Title: A0A3Q1N173 Uncharacterized protein in Bos taurus

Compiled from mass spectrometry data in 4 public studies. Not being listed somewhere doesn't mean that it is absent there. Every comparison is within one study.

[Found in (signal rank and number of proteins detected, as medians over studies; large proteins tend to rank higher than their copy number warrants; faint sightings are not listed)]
myoblasts | rank 990 of 4800 (1 study)
endometrial epithelial cells | rank 1100 of 1700 (1 study)
blastocyst | rank 1300 of 2000 (1 study)

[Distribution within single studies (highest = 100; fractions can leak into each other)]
oviduct decellularized extracellular matrix 100, endometrium decellularized extracellular matrix 99, ovarian medulla decellularized extracellular matrix 20